# Yersinia pestis fabB (3-oxoacyl-[acyl-carrier-protein] synthase I)

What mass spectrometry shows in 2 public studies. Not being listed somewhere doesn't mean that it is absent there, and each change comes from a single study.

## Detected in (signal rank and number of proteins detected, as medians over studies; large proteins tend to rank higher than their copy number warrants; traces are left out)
cultured cells | #110 of 1600 (1 study)
flea proventriculus (Yersinia pestis with Xenopsylla cheopis) | #200 of 1300 (1 study)

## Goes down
hdfR deletion vs wild type, grown at 37 °C, in Yersinia pestis KIM10+ grown in LB broth at 37 °C to mid-exponential phase: 1.6× (n=5)